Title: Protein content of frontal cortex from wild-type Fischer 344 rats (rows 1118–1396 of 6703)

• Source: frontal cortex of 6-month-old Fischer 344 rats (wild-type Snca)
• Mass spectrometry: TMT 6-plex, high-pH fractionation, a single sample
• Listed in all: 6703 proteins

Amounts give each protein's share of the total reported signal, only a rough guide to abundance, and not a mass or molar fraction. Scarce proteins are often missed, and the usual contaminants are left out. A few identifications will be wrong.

rank	gene	description	amount (%)
1118	Ndufa5	NADH dehydrogenase [ubiquinone] 1 alpha subcomplex subunit 5	0.023
1119	Hbs1l	HBS1-like protein	0.023
1120	Ube2m		0.023
1121	Nrdc	Nardilysin	0.023
1122	Coro1b	Coronin-1B	0.023
1123	Wipi2	WD repeat domain phosphoinositide-interacting protein 2	0.023
1124	Rps11	Small ribosomal subunit protein uS17	0.023
1125	Cul4b	Cullin-4B	0.023
1126	Fbxl16	F-box/LRR-repeat protein 16	0.023
1127	Ndufs8	NADH dehydrogenase [ubiquinone] iron-sulfur protein 8, mitochondrial	0.023
1128	Psmc1	26S proteasome regulatory subunit 4	0.023
1129	Wnk2	non-specific serine/threonine protein kinase	0.023
1130	Hapln2	Hyaluronan and proteoglycan link protein 2	0.023
1131	Cracdl	CRACD like	0.023
1132	Gja1	Gap junction alpha-1 protein	0.023
1133	Prkacb	cAMP-dependent protein kinase catalytic subunit beta	0.022
1134	Lcp1	Lymphocyte cytosolic protein 1	0.022
1135	Prpf8	Pre-mRNA-processing-splicing factor 8	0.022
1136	Ppp2r2a	Serine/threonine-protein phosphatase 2A 55 kDa regulatory subunit B alpha isoform	0.022
1137	Dlgap2	DLG associated protein 2	0.022
1138	Rtraf	RNA transcription, translation and transport factor protein	0.022
1139	Mta1	Metastasis-associated protein MTA1	0.022
1140	Eps15l1	Epidermal growth factor receptor pathway substrate 15-like 1	0.022
1141	Cars1	Cysteine--tRNA ligase, cytoplasmic	0.022
1142	Cyp46a1	Cyp46a1 protein	0.022
1143	Mon2	Protein MON2 homolog	0.022
1144	Rbm14	RNA-binding protein 14	0.022
1145	Prune1	Exopolyphosphatase PRUNE1	0.022
1146	Adam23	ADAM metallopeptidase domain 23	0.022
1147	Nudc	Nuclear migration protein nudC	0.022
1148	Rpl21	Large ribosomal subunit protein eL21	0.022
1149	Pnpla8	Calcium-independent phospholipase A2-gamma	0.022
1150	Cadps2	Calcium dependent secretion activator 2	0.022
1151	Nlgn2	Neuroligin-2	0.022
1152	Cntn4	Contactin-4	0.022
1153	Hars1	Histidine--tRNA ligase, cytoplasmic	0.022
1154	Stat1	Signal transducer and activator of transcription	0.022
1155	Slc2a3	Solute carrier family 2, facilitated glucose transporter member 3	0.022
1156	Macroh2a1	Core histone macro-H2A.1	0.022
1157	Arrb1	Beta-arrestin-1	0.022
1158	Csnk2a1	Casein kinase II subunit alpha	0.022
1159	Actr3b	Actin related protein 3B	0.022
1160	Vps50	Syndetin	0.022
1161	Copb1	Coatomer subunit beta	0.022
1162	Snx5	Sorting nexin-5	0.022
1163	Picalm	Phosphatidylinositol-binding clathrin assembly protein	0.022
1164	Fgb	Fibrinogen beta chain	0.022
1165	Nherf1	Na(+)/H(+) exchange regulatory cofactor NHE-RF1	0.022
1166	Rida	2-iminobutanoate/2-iminopropanoate deaminase	0.022
1167	Tpt1	Translationally-controlled tumor protein	0.022
1168	Hdgfl3	Hepatoma-derived growth factor-related protein 3	0.022
1169	Atg2b	Autophagy related 2B	0.022
1170	Prpf19	Pre-mRNA-processing factor 19	0.022
1171	Ppm1f	Protein phosphatase 1F	0.022
1172	Relch	RAB11-binding protein RELCH	0.022
1173	Ak3	GTP:AMP phosphotransferase AK3, mitochondrial	0.022
1174	Itpka	Inositol-trisphosphate 3-kinase A	0.022
1175	Cnot1	CCR4-NOT transcription complex, subunit 1	0.022
1176	Arfgef3	ARFGEF family member 3	0.022
1177	Eif5	Eukaryotic translation initiation factor 5	0.022
1178	Cad	Multifunctional protein CAD	0.022
1179	Nmt2	Glycylpeptide N-tetradecanoyltransferase	0.022
1180	Ptprj	Protein-tyrosine-phosphatase	0.022
1181	Dnaja1	DnaJ homolog subfamily A member 1	0.022
1182	Ly6h	Lymphocyte antigen 6H	0.022
1183	Adgrb1	Adhesion G protein-coupled receptor B1	0.022
1184	Gtf2i	General transcription factor II-I	0.022
1185	Tfrc	Transferrin receptor protein 1	0.022
1186	Ufl1	E3 UFM1-protein ligase 1	0.022
1187	Lrpap1	Alpha-2-macroglobulin receptor-associated protein	0.021
1188	Tpd52	Tumor protein D52	0.021
1189	Katnb1	Katanin p80 WD40 repeat-containing subunit B1	0.021
1190	Ptges2	Prostaglandin E synthase 2	0.021
1191	Bcas1	Breast carcinoma-amplified sequence 1 homolog	0.021
1192	Eci2	Enoyl-CoA delta isomerase 2	0.021
1193	Cox6c2/Cox6c1	Cytochrome c oxidase subunit 6C-2	0.021
1194	Dlg3	Disks large homolog 3	0.021
1195	Inpp5j	Phosphatidylinositol 4,5-bisphosphate 5-phosphatase A	0.021
1196	Mapre1	Microtubule-associated protein RP/EB family member 1	0.021
1197	Itga6	Integrin subunit alpha 6	0.021
1198	Srgap2	SLIT-ROBO Rho GTPase-activating protein 2	0.021
1199	Itsn2	Intersectin 2	0.021
1200	Flii	Protein flightless-1 homolog	0.021
1201	Kars1	Lysine--tRNA ligase	0.021
1202	Abi1	Abl interactor 1	0.021
1203	Hmgcs1	Hydroxymethylglutaryl-CoA synthase, cytoplasmic	0.021
1204	Psd	PH and SEC7 domain-containing protein 1	0.021
1205	Vps8	VPS8 subunit of CORVET complex	0.021
1206	Blmh	Bleomycin hydrolase	0.021
1207	Hip1r	Huntingtin-interacting protein 1-related protein	0.021
1208	Eif2s3y	Eukaryotic translation initiation factor 2 subunit 3, Y-linked	0.021
1209	Pdxk	Pyridoxal kinase	0.021
1210	Prmt5	Protein arginine N-methyltransferase 5	0.021
1211	Pdk3		0.021
1212	Ddx17	RNA helicase	0.021
1213	Cacna2d2	Voltage-dependent calcium channel subunit alpha-2/delta-2	0.021
1214	Skic2	Superkiller complex protein 2	0.021
1215	Hint2	Histidine triad nucleotide binding protein 2	0.021
1216	Ubxn6	UBX domain protein 6	0.021
1217	Fth1	Ferritin heavy chain	0.021
1218	Dgkh	Diacylglycerol kinase	0.021
1219	Epm2aip1	EPM2A interacting protein 1	0.021
1220	Ivd	Isovaleryl-CoA dehydrogenase, mitochondrial	0.021
1221	Ndufv2	NADH dehydrogenase [ubiquinone] flavoprotein 2, mitochondrial	0.021
1222	A0A140TAA1		0.021
1223	Pea15	Astrocytic phosphoprotein PEA-15	0.021
1224	Pmpca	Mitochondrial-processing peptidase subunit alpha	0.021
1225	Anp32a	Acidic leucine-rich nuclear phosphoprotein 32 family member A	0.021
1226	Pdhx	Dihydrolipoamide acetyltransferase component of pyruvate dehydrogenase complex	0.021
1227	Sphkap	A-kinase anchor protein SPHKAP	0.021
1228	Dbt	Dihydrolipoamide acetyltransferase component of pyruvate dehydrogenase complex	0.021
1229	Tecpr1	Tectonin beta-propeller repeat-containing protein 1	0.021
1230	Lrrc8a	Volume-regulated anion channel subunit LRRC8A	0.021
1231	Acaa2	3-ketoacyl-CoA thiolase, mitochondrial	0.021
1232	Adsl	Adenylosuccinate lyase	0.021
1233	Lgalsl	Galectin	0.021
1234	Septin4	Septin-4	0.021
1235	Lztfl1	Leucine zipper transcription factor-like protein 1	0.021
1236	Aldh9a1	4-trimethylaminobutyraldehyde dehydrogenase	0.021
1237	Ampd3	AMP deaminase 3	0.021
1238	Vac14	Protein VAC14 homolog	0.021
1239	Nceh1	Neutral cholesterol ester hydrolase 1	0.021
1240	Gabrb2	Gamma-aminobutyric acid receptor subunit beta-2	0.021
1241	Cotl1	Coactosin-like protein	0.021
1242	Nlgn3	Neuroligin-3	0.021
1243	Hsd17b12	Very-long-chain 3-oxoacyl-CoA reductase	0.021
1244	Efr3b		0.021
1245	Vps26b	VPS26 retromer complex component B	0.021
1246	Ptgr2	Prostaglandin reductase 2	0.021
1247	Cryzl1	Crystallin zeta like 1	0.021
1248	Elob	Elongin-B	0.021
1249	Ngef	Ephexin-1	0.021
1250	Magi1	Membrane-associated guanylate kinase, WW and PDZ domain-containing protein 1	0.021
1251	Puf60	Poly(U)-binding-splicing factor PUF60	0.021
1252	Impa1	Inositol monophosphatase 1	0.021
1253	Brsk1	Serine/threonine-protein kinase BRSK1	0.02
1254	Qars1	Glutamine--tRNA ligase	0.02
1255	Actc1/Actg2/Acta1/…	Actin, alpha cardiac muscle 1	0.02
1256	Ctnna2	Catenin alpha-2	0.02
1257	Snph	Syntaphilin	0.02
1258	Ddx39b	Spliceosome RNA helicase Ddx39b	0.02
1259	Rps6ka5	non-specific serine/threonine protein kinase	0.02
1260	Dock9	Dedicator of cytokinesis 9	0.02
1261	Ctnnd1	Catenin delta 1	0.02
1262	Ccdc88a	Coiled coil domain containing 88A	0.02
1263	Pik3r1	Phosphatidylinositol 3-kinase regulatory subunit alpha	0.02
1264	Exoc6b	Exocyst complex component	0.02
1265	Abcb1	ATP-dependent translocase ABCB1	0.02
1266	Grm5	Metabotropic glutamate receptor 5	0.02
1267	Mical3	F-actin monooxygenase	0.02
1268	Ephb3	Receptor protein-tyrosine kinase	0.02
1269	Naxd	ATP-dependent (S)-NAD(P)H-hydrate dehydratase	0.02
1270	H1-5	Histone H1.5	0.02
1271	Ubap2l	Atp8b2 protein	0.02
1272	Raph1	Ras association (RalGDS/AF-6) and pleckstrin homology domains 1	0.02
1273	Syt12	Synaptotagmin-12	0.02
1274	Blvrb		0.02
1275	Psma3	Proteasome subunit alpha type-3	0.02
1276	Kcna2	Potassium voltage-gated channel subfamily A member 2	0.02
1277	Plg	Plasminogen	0.02
1278	Vps11	Vacuolar protein sorting-associated protein 11 homolog	0.02
1279	Paics	Bifunctional phosphoribosylaminoimidazole carboxylase/phosphoribosylaminoimidazole succinocarboxamide synthetase	0.02
1280	Scp2	Sterol carrier protein 2	0.02
1281	Sfxn3	Sideroflexin-3	0.02
1282	Ncald	Neurocalcin-delta	0.02
1283	Eif2s1	Eukaryotic translation initiation factor 2 subunit 1	0.02
1284	Fdxr	NADPH:adrenodoxin oxidoreductase, mitochondrial	0.02
1285	Bltp1	Bridge-like lipid transfer protein family member 1	0.02
1286	Grb2	Growth factor receptor-bound protein 2	0.02
1287	Kif5b	Kinesin-1 heavy chain	0.02
1288	Pkp4	Plakophilin 4	0.02
1289	Nomo1	Nodal modulator 1	0.02
1290	Dip2c	Disco-interacting protein 2 homolog C	0.02
1291	Epha4	Receptor protein-tyrosine kinase	0.02
1292	Ech1	Delta(3,5)-Delta(2,4)-dienoyl-CoA isomerase, mitochondrial	0.02
1293	Pspc1	Paraspeckle component 1	0.02
1294	Arhgap39	Rho GTPase-activating protein 39	0.02
1295	Rhog	Rho-related GTP-binding protein RhoG	0.02
1296	Trim32	E3 ubiquitin-protein ligase TRIM32	0.02
1297	Asns	Asparagine synthetase [glutamine-hydrolyzing]	0.02
1298	Pdcd5	Programmed cell death protein 5	0.02
1299	Trappc9	Trafficking protein particle complex subunit 9	0.02
1300	Mtmr2	Phosphatidylinositol-3,5-bisphosphate 3-phosphatase MTMR2	0.02
1301	Plcd1	1-phosphatidylinositol 4,5-bisphosphate phosphodiesterase delta-1	0.02
1302	Cluh	Clustered mitochondria protein homolog	0.02
1303	Farp1	FERM, ARHGEF and pleckstrin domain-containing protein 1	0.02
1304	Sorcs2	Sortilin-related VPS10 domain containing receptor 2	0.02
1305	Ube3a	Ubiquitin-protein ligase E3A	0.02
1306	Inpp1		0.02
1307	Ptk2	Focal adhesion kinase 1	0.02
1308	Ajm1	Apical junction component 1 homolog	0.019
1309	Dock3	Dedicator of cyto-kinesis 3	0.019
1310	Cp	Ceruloplasmin	0.019
1311	Cend1	Cell cycle exit and neuronal differentiation protein 1	0.019
1312	Psmd4	26S proteasome non-ATPase regulatory subunit 4	0.019
1313	Akap9	A-kinase anchoring protein 9	0.019
1314	Strbp	Spermatid perinuclear RNA-binding protein	0.019
1315	Cnn3	Calponin-3	0.019
1316	Begain	Brain-enriched guanylate kinase-associated protein	0.019
1317	Sfnl1	Similar to 14-3-3 protein sigma	0.019
1318	Itgb8	Integrin beta	0.019
1319	Sarm1	NAD(+) hydrolase SARM1	0.019
1320	Synrg	Synergin gamma	0.019
1321	Tbc1d24	TBC1 domain family member 24	0.019
1322	Prkg2	cGMP-dependent protein kinase 2	0.019
1323	Vps53	Vacuolar protein sorting-associated protein 53 homolog	0.019
1324	Hsdl2	Hydroxysteroid dehydrogenase-like protein 2	0.019
1325	Rptor	Regulatory associated protein of MTOR, complex 1	0.019
1326	Tppp3	Tubulin polymerization-promoting protein family member 3	0.019
1327	Gclc	Glutamate--cysteine ligase catalytic subunit	0.019
1328	Ptn	Pleiotrophin	0.019
1329	Ergic1	Endoplasmic reticulum-Golgi intermediate compartment protein	0.019
1330	Tpr	Nucleoprotein TPR	0.019
1331	Fus	Fus RNA binding protein	0.019
1332	Hagh	Hydroxyacylglutathione hydrolase, mitochondrial	0.019
1333	Gmds	GDP-mannose 4,6 dehydratase	0.019
1334	Slc8a1	Sodium/calcium exchanger 1	0.019
1335	Synpr	Synaptoporin	0.019
1336	Stk24	Serine/threonine-protein kinase 24	0.019
1337	Rap1gap2	RAP1 GTPase activating protein 2	0.019
1338	Faah	Fatty-acid amide hydrolase 1	0.019
1339	Cox5b	Cytochrome c oxidase subunit 5B, mitochondrial	0.019
1340	Scn2b	Sodium channel regulatory subunit beta-2	0.019
1341	Mia3	MIA SH3 domain ER export factor 3	0.019
1342	Osbpl10	Oxysterol-binding protein	0.019
1343	Lmnb2	Lamin B2	0.019
1344	Arhgap23	Rho GTPase activating protein 23	0.019
1345	Phactr1	Phosphatase and actin regulator 1	0.019
1346	Birc6	Dual E2 ubiquitin-conjugating enzyme/E3 ubiquitin-protein ligase BIRC6	0.019
1347	Pde1b	Dual specificity calcium/calmodulin-dependent 3',5'-cyclic nucleotide phosphodiesterase 1B	0.019
1348	Rpl13	Large ribosomal subunit protein eL13	0.019
1349	Cd200	OX-2 membrane glycoprotein	0.019
1350	Sos1	SOS Ras/Rac guanine nucleotide exchange factor 1	0.019
1351	Csmd1	Multiple domain complement regulator 1	0.019
1352	Twf2	Twinfilin actin-binding protein 2	0.019
1353	Vps33b	Vacuolar protein sorting-associated protein 33B	0.019
1354	Ca1	Carbonic anhydrase 1	0.019
1355	Cbr3	Carbonyl reductase [NADPH] 3	0.019
1356	Cyb5r1	NADH-cytochrome b5 reductase 1	0.019
1357	Arfgef2	Brefeldin A-inhibited guanine nucleotide-exchange protein 2	0.019
1358	Rpl17	Large ribosomal subunit protein uL22	0.019
1359	Btbd8	BTB/POZ domain-containing protein 8	0.019
1360	Mccc2	Methylcrotonoyl-CoA carboxylase beta chain, mitochondrial	0.019
1361	Rps9	Small ribosomal subunit protein uS4	0.019
1362	Sri	LOC683667 protein	0.019
1363	Crkl	Crk-like protein	0.019
1364	Slc6a1	Sodium- and chloride-dependent GABA transporter 1	0.019
1365	Mms19	MMS19 nucleotide excision repair protein	0.019
1366	Rps7	Small ribosomal subunit protein eS7	0.019
1367	Dock7	Dedicator of cytokinesis 7	0.019
1368	Acadvl	Very long-chain specific acyl-CoA dehydrogenase, mitochondrial	0.019
1369	Camsap1	Calmodulin-regulated spectrin-associated protein 1	0.019
1370	Tbc1d10b	TBC1 domain family, member 10b	0.019
1371	Ap3m2	AP-3 complex subunit mu-2	0.019
1372	Nptx1	Neuronal pentraxin-1	0.019
1373	Khsrp	Far upstream element-binding protein 2	0.019
1374	Ap1m1	AP-1 complex subunit mu-1	0.019
1375	Specc1	Sperm antigen with calponin homology and coiled-coil domains 1	0.019
1376	cyt	Cytochrome b	0.019
1377	Map7d2	MAP7 domain-containing protein 2	0.019
1378	Clint1	Enthoprotin	0.019
1379	Prkar1b	cAMP-dependent protein kinase type I-beta regulatory subunit	0.019
1380	Sik3	Serine/threonine-protein kinase SIK3	0.019
1381	Acsl3	Fatty acid CoA ligase Acsl3	0.019
1382	Ssrp1	FACT complex subunit SSRP1	0.019
1383	Pfdn1	Prefoldin subunit 1	0.019
1384	Ipo7	Importin 7	0.018
1385	Pcca	Propionyl-CoA carboxylase alpha chain, mitochondrial	0.018
1386	Daam1	Dishevelled associated activator of morphogenesis 1	0.018
1387	Rps6	Small ribosomal subunit protein eS6	0.018
1388	Mgll	Monoglyceride lipase	0.018
1389	Eml2	Echinoderm microtubule-associated protein-like 2	0.018
1390	Hibadh	3-hydroxyisobutyrate dehydrogenase, mitochondrial	0.018
1391	Osbp	Oxysterol-binding protein	0.018
1392	Tbcd	Tubulin-specific chaperone D	0.018
1393	Sh3kbp1	SH3 domain-containing kinase-binding protein 1	0.018
1394	Sugt1	Protein SGT1 homolog	0.018
1395	Serpinb6		0.018
1396	Arpc5	Actin-related protein 2/3 complex subunit 5	0.018